# tgt – Queuine tRNA-ribosyltransferase in Escherichia coli [P0A847]

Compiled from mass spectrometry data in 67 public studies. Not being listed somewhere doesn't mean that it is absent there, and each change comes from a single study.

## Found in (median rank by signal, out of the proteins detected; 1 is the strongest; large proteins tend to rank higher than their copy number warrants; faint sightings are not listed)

- cultured cells (Escherichia coli with Escherichia virus T7) | #420 of 2700 (1 study)
- cultured cells (Escherichia coli with Escherichia phage hildybeyeler) | #630 of 2400 (1 study)
- cultured cells | #660 of 1900 (53 studies, middle half 520 to 860)
- bdelloplasts (Escherichia coli with Bdellovibrio bacteriovorus) | #440 of 670 (1 study)
- cultured cells (Escherichia coli with Eggerthella lenta) | #740 of 1300 (1 study)
- biofilm | #950 of 2100 (2 studies, 950 to 960)
- cultured cells (Escherichia coli with Piromyces finnis) | #1000 of 1600 (1 study)
- SNU-C5 cells (Homo sapiens with Escherichia coli) | #5700 of 9100 (1 study)

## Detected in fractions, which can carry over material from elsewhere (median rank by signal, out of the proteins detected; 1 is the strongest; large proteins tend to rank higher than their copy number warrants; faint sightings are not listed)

- cultured cells, OOPS interphase | #130 of 1100 (1 study)
- cultured cells, 20S particles | #340 of 1100 (1 study)
- culture medium (Escherichia phage lambda with Escherichia coli) | #390 of 1500 (1 study)
- cultured cells, soluble high molecular weight fraction | #440 of 1800 (1 study)
- cultured cells, protein aggregates | #530 of 2400 (1 study)
- cultured cells, soluble fraction | #520 of 2100 (1 study)

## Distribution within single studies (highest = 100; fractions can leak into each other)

- fractions of cultured cells: membrane vesicles, gradient fraction 2 100, membrane vesicles, gradient fraction 3 41, membrane vesicles, gradient fraction 11 36, membrane vesicles, gradient fraction 10 34, down to membrane vesicles, gradient fraction 5 16

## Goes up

- Escherichia coli K-12 cells | norvaline added vs no addition, editing-deficient IleRS with clpB deletion | 2.2x (n=4)
- Escherichia coli W3110 Δrha cells carrying a rhamnose-inducible expression vector, grown in LB | periplasmic hGH production (DsbA signal peptide) vs empty vector | quantified only in DsbA-hGH (n=3)
- Escherichia coli W3110 Δrha cells carrying a rhamnose-inducible expression vector, grown in LB | periplasmic hGH production (Hbp signal peptide) vs empty vector | quantified only in Hbp-hGH (n=3)
- uropathogenic Escherichia coli CFT073 cells grown in MOPS glucose minimal medium | aerobic vs anaerobic growth, wild type | 3.9x (n=3)
- Escherichia coli K-12 MG1655 cells grown in MOPS glucose minimal medium | aerobic vs anaerobic growth, wild type | 2.1x (n=3)
- Escherichia coli K-12 cells growing in LB | 45 min outgrowth vs stationary phase (0 min) | 3.8x (n=2)
- Escherichia coli K-12 cells growing in LB | 90 min outgrowth vs stationary phase (0 min) | 3.8x (n=2)
- Escherichia coli K-12 MG1655 cells grown in Gutnick minimal medium and nitrogen-starved for 24 h | hfq deletion vs wild type | 1.3x (n=3)
- Escherichia coli ATCC 25922 grown to early stationary phase in Mueller-Hinton broth | nitroxoline-resistant mutant M10 vs wild type | 1.7x (n=4)
- Escherichia coli ATCC 25922 cells grown in LB to early stationary phase | corramycin (0.125x MIC) vs DMSO | 1.7x (n=4)
- Escherichia coli cells grown in M9 minimal medium | glucose plus casamino acids vs glucose only, strain LY177 | 1.8x (n=3)
- soluble fraction of E. coli delta metC cells grown in minimal medium to stationary phase | Resc4 expression vs natural metC expression | 2.6x (n=3)
- human SNU-C5 colorectal cancer cells | EPEC-0 infection (2 h) vs uninfected | 7.5x (n=2)
- human SNU-C5 colorectal cancer cells | EPEC-1 infection (2 h) vs uninfected | 36x (n=2)
- human SNU-C5 colorectal cancer cells | EPEC-2 infection (2 h) vs uninfected | 26x (n=2)
- human SNU-C5 colorectal cancer cells | EPEC-1 TirAA infection (2 h) vs uninfected | 40x (n=2)

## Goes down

- Escherichia coli K-12 DH5α cells grown in M9LB medium | exponential phase vs lag phase | 1.4x (n=3)
- Escherichia coli K-12 DH5α cells grown in M9LB medium | early stationary phase vs exponential phase | 1.3x (n=3)
- OOPS interphase (protein-RNA adducts) from UV-cross-linked Escherichia coli cells | RNase digestion vs no RNase | 1.8x (n=4)

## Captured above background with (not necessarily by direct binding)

- anti-FLAG pull-downs from Escherichia coli K12 lysate with TEV elution | RpoB-SPA pull-down vs untagged K12 mock pull-down | 200x (n=3, technical repeats)
- soluble lysate of Escherichia coli on Ni-NTA columns | Resc4 pull-down vs column without bait | quantified only in Resc4 bait (n=2)
- pull-downs from Escherichia coli MG1655 lysate with immobilized DXPS-ABP 1 adducts | DXPS-ABP 1 adduct pull-down vs biotin control | 6.8x (n=3, technical repeats)